# Arabidopsis thaliana Electron transfer flavoprotein subunit alpha, mitochondrial (ETFA) [Q9C6I6]

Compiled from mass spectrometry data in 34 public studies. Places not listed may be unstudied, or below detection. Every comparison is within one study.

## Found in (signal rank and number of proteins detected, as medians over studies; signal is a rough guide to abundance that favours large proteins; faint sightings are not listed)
cell suspension culture: #720 of 4800 (1 study)
cultured cells: #940 of 3500 (3 studies, 900 to 2200)
leaf: #1600 of 2800 (4 studies, 1100 to 1800)
leaf epidermis: #1800 of 3700 (1 study)
root: #2600 of 7100 (4 studies, 2500 to 3400)
seed: #2800 of 7800 (1 study)
leaf epidermis (Arabidopsis thaliana with Fusarium graminearum): #1900 of 3600 (1 study)
shoot: #2700 of 6100 (2 studies, 2100 to 3300)
seedling: #2600 of 5600 (8 studies, middle half 2400 to 2900)
dry seed: #2000 of 2800 (1 study)
whole plant: #2800 of 5600 (4 studies, 2400 to 3300)
rosette: #2800 of 4600 (2 studies, 2500 to 3100)

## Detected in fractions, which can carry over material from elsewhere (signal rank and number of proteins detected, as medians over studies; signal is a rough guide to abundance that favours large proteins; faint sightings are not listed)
cell suspension culture, soluble fraction: #950 of 6000 (1 study)
seed, polysomes: #1600 of 6400 (1 study)

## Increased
pNHP1 line vs wild type, in leaves of 28-day-old Arabidopsis thaliana plants: 1.6× (n=3)
pNHP2 line vs wild type, in leaves of 28-day-old Arabidopsis thaliana plants: 1.6× (n=3)
Cvi-0 vs Col-0, imbibed seeds, monosomal fraction, in seeds of Arabidopsis thaliana accession Cvi-0 vs seeds of Arabidopsis thaliana accession Col-0: 3.9× (n=3)
Cvi-0 vs Col-0, imbibed seeds, polysomal fraction, in seeds of Arabidopsis thaliana accession Cvi-0 vs seeds of Arabidopsis thaliana accession Col-0: 4× (n=3)
96 h white light vs 0 h (etiolated), in whole seedlings of Arabidopsis thaliana Col-0 grown 3 days in the dark: 1.8× (n=3)
snap33-1 mutant vs wild type, in 12-day-old Arabidopsis thaliana seedlings: 1.7× (n=3)
nitrogen starvation vs control with nitrogen, in Arabidopsis thaliana Col-0 plants: 1.8× (n=4)
nitrogen starvation vs control with nitrogen, in atg5 knockout, in Arabidopsis thaliana plants: 1.6× (n=4)
nitrogen starvation vs control with nitrogen, in atg7 knockout, in Arabidopsis thaliana plants: 2× (n=4)
nitrogen starvation vs control with nitrogen, in atg8 nine-gene mutant, in Arabidopsis thaliana plants: 1.7× (n=4)

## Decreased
gnat7 knockout vs wild type, in rosette leaves of 7-week-old Arabidopsis thaliana Col-0 plants grown in short days: 1.7× (n=4)
imbibed (48 h) vs freshly harvested seeds, polysomal fraction, in seeds of Arabidopsis thaliana accession Col-0: 4.1× (n=3)

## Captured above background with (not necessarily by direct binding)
MTF BirA mitochondrial pull-down vs wild-type control pull-down, in streptavidin pull-downs of mitochondria from Arabidopsis thaliana root cell cultures: 2.6× (n=3)
mRACE pull-down of MTF-labelled mitochondria vs wild-type negative control, root cultures, in mRACE affinity purifications from Arabidopsis thaliana root cultures: 2.8× (n=3)
mRACE pull-down of MTF-labelled mitochondria vs wild-type negative control, seedlings, in mRACE affinity purifications from seedlings of Arabidopsis thaliana: 4.4× (n=4)